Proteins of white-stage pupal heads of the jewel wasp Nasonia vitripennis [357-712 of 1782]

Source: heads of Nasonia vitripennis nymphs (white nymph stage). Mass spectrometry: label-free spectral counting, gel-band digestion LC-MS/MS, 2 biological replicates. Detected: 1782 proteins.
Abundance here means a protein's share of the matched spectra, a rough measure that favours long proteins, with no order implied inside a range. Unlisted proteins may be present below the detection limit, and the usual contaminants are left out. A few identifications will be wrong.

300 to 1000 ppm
40S ribosomal protein S15 (100113507); Heterochromatin protein 1 (100113560); Single domain-containing protein (100113619); Thymosin beta (100113623); Asparagine synthetase [glutamine-hydrolyzing] (100113652); 40S ribosomal protein S15a (100113931); NADP-dependent oxidoreductase domain-containing protein (100114086); Nuclear migration protein nudC (100114153); SAP domain-containing protein (100114158).
Profilin (100114163); Cullin-2 (100114184); 26S proteasome non-ATPase regulatory subunit 7 (100114199); Eukaryotic translation initiation factor 4H (100114300); Uncharacterized protein (100114362); Ras-related protein Rab-1A (100114465); Glutathione peroxidase (100114603); Proteasome subunit alpha type (100114609); Thioredoxin-like protein 1 (100114636).
3-hydroxyacyl-CoA dehydrogenase type-2 (100114736); Electron transfer flavoprotein subunit beta (100114751); NAC-A/B domain-containing protein (100114855); CS domain-containing protein (100114871); glutathione transferase (100115049); Eukaryotic translation initiation factor 5A (100115070); Large ribosomal subunit protein eL21 (100115144); Isocitrate dehydrogenase (100115212); Proteasome subunit alpha type (100115262).
Mitochondrial-processing peptidase subunit beta (100115333); Small ribosomal subunit protein eS17 (100115357); Ribosomal protein L15 (100115408); RRM domain-containing protein (100115497); Transaldolase (100115508); acetyl-CoA C-acyltransferase (100115579); Uncharacterized protein (100115743); 60S ribosomal protein L32 (100115795); DNA replication licensing factor MCM3 (100115910).
Large ribosomal subunit protein eL22 (100115956); 40S ribosomal protein S25 (100116025); DNA replication licensing factor MCM5 (100116070); Ubiquitin-like modifier-activating enzyme 5 (100116228); Proteasome subunit beta (100116234); WH1 domain-containing protein (100116286); Uncharacterized protein (100116369); Ferritin (100116376); Proteasome subunit alpha type (100116414).
Sulfotransferase domain-containing protein (100116480); cystathionine gamma-lyase (100116486); Adenylosuccinate synthetase (100116750); NSFL1 cofactor p47 (100116785); Proteasome subunit beta (100116961); Cysteine--tRNA ligase, cytoplasmic (100117013); Hydroxysteroid dehydrogenase-like protein 2 (100117097); Serine/threonine-protein phosphatase (100117237); Large ribosomal subunit protein uL11 (100117287).
Peptidoglycan-recognition protein (100117452); chitinase (100117528); Uncharacterized protein (100117546); Large ribosomal subunit protein P1 (100117550); Uncharacterized protein (100117585); Transcriptional activator protein Pur-beta (100117729); Macro domain-containing protein (100117741); Protein kinase domain-containing protein (100117808); Fumarylacetoacetase (100117860).
Gamma-interferon inducible lysosomal thiol reductase (100117923); acetyl-CoA C-acetyltransferase (100117970); Uncharacterized protein (100117990); Uncharacterized protein (100118159); Large ribosomal subunit protein eL24 (100118205); Eukaryotic peptide chain release factor subunit 1 (100118208); glutathione transferase (100118227); Developmentally-regulated GTP-binding protein 2 (100118319); 40S ribosomal protein S14 (100118332).
S-(hydroxymethyl)glutathione dehydrogenase (100118368); Translationally-controlled tumor protein homolog (100118434); SHSP domain-containing protein (100118750); Small ribosomal subunit protein uS12 (100118869); Protein lingerer (100118888); Ig-like domain-containing protein (100118902); Large ribosomal subunit protein eL30 (100119002); 10-formyltetrahydrofolate dehydrogenase (100119020); RNA helicase (100119050).
Calpain-A (100119123); peptidylprolyl isomerase (100119136); Isoleucine--tRNA ligase, cytoplasmic (100119155); Glutathione synthetase (100119189); G domain-containing protein (100119416); 26S proteasome non-ATPase regulatory subunit 4 (100119629); Uncharacterized protein (100119722); Tubulin beta chain (100119733); VOC domain-containing protein (100120111).
Eukaryotic translation initiation factor 3 subunit H (100120190); Uncharacterized protein (100120344); 6-phosphogluconate dehydrogenase, decarboxylating (100120510); proteasome endopeptidase complex (100120560); Aspartate aminotransferase (100120655); Dihydrolipoyllysine-residue succinyltransferase component of 2-oxoglutarate dehydrogenase complex, mitochondrial (100120735); Uncharacterized protein (100120779); Vacuolar protein sorting-associated protein 35 (100120819); SHSP domain-containing protein (100120896).
Luciferin 4-monooxygenase (100121108); 2-amino-3-ketobutyrate coenzyme A ligase, mitochondrial (100121329); 26S proteasome non-ATPase regulatory subunit 5 (100121384); Proteasome subunit beta (100121398); Importin N-terminal domain-containing protein (100121570); Large ribosomal subunit protein uL29 (100121722); Glutamate--cysteine ligase (100121797); RNA helicase (100121811); Uncharacterized protein (100121819).
Tetratricopeptide SHNi-TPR domain-containing protein (100121842); ATPase V1 complex subunit H C-terminal domain-containing protein (100121857); Signal transducer and activator of transcription (100121885); Uncharacterized protein (100121988); UBC core domain-containing protein (100122032); Ran-GTPase activating protein 1 C-terminal domain-containing protein (100122043); Amidophosphoribosyltransferase (100122121); Aspartate--tRNA ligase, cytoplasmic (100122479); glutamine--fructose-6-phosphate transaminase (isomerizing) (100122547).
Uncharacterized protein (100122712); Methionine aminopeptidase (100122741); Farnesoic acid O-methyl transferase domain-containing protein (100123099); EndoU domain-containing protein (100123127); 60S ribosomal protein L11 (100123320); Succinate--CoA ligase (100123453); Chitin-binding type-2 domain-containing protein (100123586); Cysteine proteinase CG12163 (100123649); 26S proteasome non-ATPase regulatory subunit 6 (100123673).
DZF domain-containing protein (100123746); glutamine--tRNA ligase (100123765); Immunoglobulin-binding protein 1 (100123895); Laminin subunit beta-2 (100123956); Adenylate kinase (100123971); RNA helicase (100124197); Actin-related protein 3 (100124233); Uncharacterized protein (100677997); Ebony (100679908).
STI1 domain-containing protein (100680118); RNA helicase (100680149); Large ribosomal subunit protein eL18 (103315334); Uncharacterized protein (103316540); Alanine--glyoxylate aminotransferase (103316660); Calcyclin-binding protein (103317197); Uncharacterized protein (107980454); Uncharacterized protein (107980893); Nucleosome assembly protein 1-like 4 (A0A7M6UCW4).
Histone deacetylase (A0A7M6UDB5); glutathione transferase (A0A7M6UDH8); Eukaryotic translation initiation factor 3 subunit F (A0A7M6UMU5); Serpin domain-containing protein (A0A7M6UNT5); Phenylalanine--tRNA ligase beta subunit (A0A7M6UUY0); Eukaryotic translation initiation factor 2A (A0A7M6UUZ8); Chitin-binding type-2 domain-containing protein (A0A7M6W8F9); Uncharacterized protein (A0A7M6W8J7); Vitellogenin domain-containing protein (A0A7M7G105).
peptidylprolyl isomerase (A0A7M7G1D2); Glutamate decarboxylase (A0A7M7G2G6); Very long-chain specific acyl-CoA dehydrogenase, mitochondrial (A0A7M7G2G8); UBX domain-containing protein 4 (A0A7M7G2K5); Metastasis-associated protein MTA3 (A0A7M7G3H1); NADP-dependent oxidoreductase domain-containing protein (A0A7M7G3Z9); RRM domain-containing protein (A0A7M7G434); K Homology domain-containing protein (A0A7M7G4H1); Pseudouridylate synthase 7 homolog (A0A7M7G4L4).
Phosphoglycerate mutase (A0A7M7G4Q8); Elongation factor 1-beta (A0A7M7G5E6); Eukaryotic translation initiation factor 3 subunit E (A0A7M7G5Q9); Signal recognition particle subunit SRP72 (A0A7M7G6T7); Sterol carrier protein 2 (A0A7M7G887); DNA replication licensing factor MCM4 (A0A7M7G9M3); Laminin subunit gamma-1 (A0A7M7G9M7); alanine transaminase (A0A7M7GC84); DNA replication licensing factor MCM6 (A0A7M7GD68).
DNA helicase (A0A7M7GE33); Aminopeptidase (A0A7M7GI85); Serine/threonine-protein phosphatase 4 regulatory subunit 2 (A0A7M7GIS0); Importin N-terminal domain-containing protein (A0A7M7GLB3); RRM domain-containing protein (A0A7M7H1Y0); Talin-1 (A0A7M7H5R8); Sarcosine dehydrogenase (A0A7M7H5V6); Glucosidase 2 subunit beta (A0A7M7H643); EGF-like domain-containing protein (A0A7M7H6K5).
SWI/SNF complex subunit SMARCC2 (A0A7M7H7W5); VWFC domain-containing protein (A0A7M7H8B3); Uncharacterized protein (A0A7M7H8W7); Rieske domain-containing protein (A0A7M7H9V1); Choline/carnitine acyltransferase domain-containing protein (A0A7M7HAE0); Kinectin (A0A7M7HBF8); E3 ubiquitin protein ligase (A0A7M7HCZ5); Peptidase S1 domain-containing protein (A0A7M7HGU3); Chromodomain-helicase-DNA-binding protein Mi-2 homolog (A0A7M7HH12).
Uncharacterized protein (A0A7M7HIP3); Hepatocyte growth factor-regulated tyrosine kinase substrate (A0A7M7IKE6); Hsp90 co-chaperone Cdc37 (A0A7M7IRZ0); Electron transfer flavoprotein subunit alpha (A0A7M7ISG8); K Homology domain-containing protein (A0A7M7ISP5); AMP deaminase (A0A7M7ISZ1); Elongator complex protein 2 (A0A7M7IT67); Succinate--CoA ligase (A0A7M7IVN7); Vitellogenin receptor (A0A7M7IWQ8).
Probable arginine--tRNA ligase, cytoplasmic (A0A7M7IXC8); RRM domain-containing protein (A0A7M7IY01); Succinate--CoA ligase (A0A7M7J8D2); Splicing factor 3B subunit 1 (A0A7M7LIU0); Fumarylacetoacetase-like C-terminal domain-containing protein (A0A7M7LK11); USP domain-containing protein (A0A7M7LKD0); Succinyl-CoA:3-ketoacid-coenzyme A transferase (A0A7M7LMG6); (S)-3-amino-2-methylpropionate transaminase (A0A7M7LMN5); DNA damage-binding protein 1 (A0A7M7LMT6).
DNA replication licensing factor MCM2 (A0A7M7LQN2); Eukaryotic translation initiation factor 4 gamma 2 (A0A7M7LQN9); RRM domain-containing protein (A0A7M7LUY4); Leucine-rich PPR motif-containing protein, mitochondrial (A0A7M7LV84); C-terminal-binding protein (A0A7M7M775); Prostaglandin reductase 1 (A0A7M7PUE7); Ubiquitin carboxyl-terminal hydrolase 7 (A0A7M7PV97); Uncharacterized protein (A0A7M7PW38); Uncharacterized protein (A0A7M7PWV4).
SUMO-activating enzyme subunit (A0A7M7PYL7); Small ribosomal subunit protein uS15 (A0A7M7PYN0); ATP-binding cassette sub-family F member 1 (A0A7M7PZ73); RRM domain-containing protein (A0A7M7PZG5); Insulin-degrading enzyme (A0A7M7PZX8); Replication protein A subunit (A0A7M7PZZ0); Tubulin-specific chaperone D (A0A7M7Q0G9); Importin subunit alpha (A0A7M7Q0I1); Uncharacterized protein (A0A7M7Q0J5).
Protein alan shepard (A0A7M7Q1M2); Translin (A0A7M7Q1V5); peptidylprolyl isomerase (A0A7M7Q270); protein-serine/threonine phosphatase (A0A7M7Q2C7); Myosin heavy chain, muscle (A0A7M7Q2D0); Aspartate aminotransferase (A0A7M7Q2E2); Septin (A0A7M7Q455); Coiled-coil domain-containing protein 6 (A0A7M7Q5J5); DRBM domain-containing protein (A0A7M7Q5W0).
Aldehyde dehydrogenase domain-containing protein (A0A7M7Q608); RRM domain-containing protein (A0A7M7Q6E7); tRNA (cytosine(34)-C(5))-methyltransferase (A0A7M7Q6Y7); Proteasome subunit alpha type (A0A7M7Q711); LsmAD domain-containing protein (A0A7M7Q799); RRM domain-containing protein (A0A7M7Q878); Tr-type G domain-containing protein (A0A7M7Q893); leucine--tRNA ligase (A0A7M7Q8K4); Caprin-1 dimerization domain-containing protein (A0A7M7Q8K7).
Laminin subunit alpha (A0A7M7Q8R6); Apoptosis inhibitor 5 (A0A7M7Q944); Eukaryotic translation initiation factor 5B (A0A7M7Q994); Karst (A0A7M7Q9F2); Protein argonaute-1 (A0A7M7Q9H8); AP-2 complex subunit alpha (A0A7M7Q9L9); Uncharacterized protein (A0A7M7Q9R3); Xaa-Pro dipeptidase (A0A7M7QAL7); Methyltransferase domain-containing protein (A0A7M7QCV2).
Reticulon-like protein (A0A7M7QDN0); Nucleoplasmin core domain-containing protein (A0A7M7QDQ2); RRM domain-containing protein (A0A7M7QDZ7); Proteasomal ubiquitin receptor ADRM1 homolog (A0A7M7QEB7); Large ribosomal subunit protein eL33 (A0A7M7QF19); Beta-hexosaminidase (A0A7M7QFG4); Large ribosomal subunit protein eL14 (A0A7M7QFP8); DRBM domain-containing protein (A0A7M7QG90); Kinesin light chain (A0A7M7QGR4).
Pre-mRNA-processing factor 39 (A0A7M7QH45); Eukaryotic translation initiation factor 5 (A0A7M7QHD9); Enhancer of mRNA-decapping protein 4 (A0A7M7QHE3); Aminopeptidase N (A0A7M7QIJ2); CRAL-TRIO domain-containing protein (A0A7M7QIM4); Dynactin subunit 1 (A0A7M7QIN3); 5'-3' exoribonuclease (A0A7M7QJ59); Lipid storage droplets surface-binding protein 1 (A0A7M7QJV7); Casein kinase II subunit alpha (A0A7M7QKY4).
Rho GDP-dissociation inhibitor 3 (A0A7M7QLM3); Uncharacterized protein (A0A7M7QMN3); Glucose-methanol-choline oxidoreductase N-terminal domain-containing protein (A0A7M7QMT9); Aminopeptidase (A0A7M7QN15); 26S proteasome non-ATPase regulatory subunit 13 (A0A7M7QNS7); K Homology domain-containing protein (A0A7M7QPE2); aldehyde dehydrogenase (NAD(+)) (A0A7M7QQ42); Uncharacterized protein (A0A7M7QQB5); Importin N-terminal domain-containing protein (A0A7M7QS23).
RRM domain-containing protein (A0A7M7QT43); Thioredoxin domain-containing protein (A0A7M7QUW7); RRM domain-containing protein (A0A7M7QUZ2); Vesicle-fusing ATPase (A0A7M7QVM7); Stathmin (A0A7M7QX31); Peptidase M14 domain-containing protein (A0A7M7QXF9); Uncharacterized protein (A0A7M7QY84); Achaete scute target 1 (A0A7M7QZ20); Septin-type G domain-containing protein (A0A7M7QZ50).
Glycogen [starch] synthase (A0A7M7R231); N-acyl-aliphatic-L-amino acid amidohydrolase (A0A7M7R4K2); Chromatin-remodeling complex ATPase chain Iswi (A0A7M7T655); Large ribosomal subunit protein eL28 (A0A7M7T695); PX domain-containing protein (A0A7M7T7P7); proteasome endopeptidase complex (A0A7M7T7S8); Nidogen (A0A7M7T892); Eukaryotic translation initiation factor 3 subunit I (A0A7M7T8S0); RRM domain-containing protein (A0A7M7T9M4).
RRM domain-containing protein (A0A7M7T9T2); MD-2-related lipid-recognition domain-containing protein (A0A7M7TA07); UBR-type domain-containing protein (A0A7M7TAT6); 60S ribosomal protein L36 (A0A7M7TC29); RNA helicase (A0A7M7TC70); Tropomyosin 1 (A0A7M7TD26); RRM domain-containing protein (A0A7M7TEI8); Putative odorant binding protein 9 (OBP09); Putative odorant binding protein 28 (OBP28).

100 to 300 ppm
Small ribosomal subunit protein uS10 (100115087); Uncharacterized protein (100115174); Ribokinase (100115590); Caspase-1 (100115867); Histone-binding protein RBBP4-like N-terminal domain-containing protein (100116553); glutathione transferase (100117248); Dynein axonemal assembly factor 1 homolog (100117790); Large ribosomal subunit protein eL31 (100117921); Aldose 1-epimerase (100118860); Succinate dehydrogenase [ubiquinone] flavoprotein subunit, mitochondrial (100119074); Inorganic pyrophosphatase (100120530); E3 SUMO-protein ligase RanBP2 (100120774); Eukaryotic translation initiation factor 2 subunit 2 (100120982); Putative alpha-L-fucosidase (100121222); DNA replication licensing factor MCM7 (100122006); Histone H2B (100122693); Large ribosomal subunit protein uL15 (100122886).
B3/B4 tRNA-binding domain-containing protein (100122893); RuvB-like helicase (100122898); Tyr recombinase domain-containing protein (100122952); Peroxisomal multifunctional enzyme type 2 (100123018); Uncharacterized protein (100123392); Signal recognition particle subunit SRP68 (100123460); Uridine 5'-monophosphate synthase (100123466); Uncharacterized protein (100123908); phenylalanine--tRNA ligase (100124102); Uncharacterized protein (100124111); Uncharacterized protein (100679446); Neurochondrin-like protein (103316962); Splicing factor 3B subunit 3 (A0A7M6URF9); RRM domain-containing protein (A0A7M6UUY5); protein O-GlcNAc transferase (A0A7M6UV97); Short-chain specific acyl-CoA dehydrogenase, mitochondrial (A0A7M6UVL9); Mitogen-activated protein kinase kinase kinase kinase (A0A7M7G4Y6).
Hcy-binding domain-containing protein (A0A7M7G745); Sepiapterin reductase (A0A7M7GBY9); Vitellogenin domain-containing protein (A0A7M7GF21); Microtubule-associated protein Jupiter (A0A7M7IR73); Jitterbug (A0A7M7J655); Ketoreductase domain-containing protein (A0A7M7LJY3); Thioredoxin domain-containing protein (A0A7M7LMU8); Microtubule-actin cross-linking factor 1 (A0A7M7Q4I4); tRNA-dihydrouridine(47) synthase (A0A7M7Q619); Ras GTPase-activating protein 1 (A0A7M7Q9Z1); Proteasome-associated protein ECM29 homolog (A0A7M7QAH5); PUM-HD domain-containing protein (A0A7M7QGW0); Proteasome subunit alpha type (A0A7M7QWT6); Serine/threonine protein phosphatase 2A regulatory subunit (A0A7M7QXB1); Nucleosome-remodeling factor subunit NURF301 (A0A7M7TAV7); S-adenosylmethionine synthase (A0A7M7TDD1).